# ZMO0264 (Aspartyl protease), Zymomonas mobilis

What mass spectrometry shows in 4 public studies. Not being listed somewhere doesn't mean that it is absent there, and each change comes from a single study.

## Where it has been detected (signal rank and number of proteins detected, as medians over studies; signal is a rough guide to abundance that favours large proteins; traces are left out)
cultured cells — #890 of 1500 (3 studies, 630 to 990)

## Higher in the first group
Zymomonas mobilis ZM4 cultures grown anaerobically; 100% hydrolysate vs minimal medium: 1.7-fold (n=3)

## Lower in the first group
extracellular fraction (culture supernatant) of Zymomonas mobilis ZM4 expressing Caulobacter crescentus glycosyl hydrolase GH3; cellobiose-adapted growth vs glucose growth: 7.3-fold (n=3)
extracellular fraction (culture supernatant) of Zymomonas mobilis ZM4 expressing Caulobacter crescentus glycosyl hydrolase GH3; sucrose-adapted growth vs glucose growth: 2.5-fold (n=3)
Zymomonas mobilis ZM4 cells grown in minimal medium with glucose vs Zymomonas mobilis ZM4 cells grown in rich medium with glucose; minimal vs rich medium, anaerobic, stationary phase: 1.5-fold (n=3)